**Adenylate cyclase-inhibiting G alpha protein (gnaia), Danio rerio**

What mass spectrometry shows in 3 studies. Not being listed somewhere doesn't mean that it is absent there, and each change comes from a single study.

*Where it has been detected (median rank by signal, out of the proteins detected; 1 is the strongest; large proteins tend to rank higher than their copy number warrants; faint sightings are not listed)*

• PAC2 cells; #2000 of 6400 (1 study)
• sperm; #2300 of 4700 (1 study)
• larval trunk; #4700 of 6800 (1 study)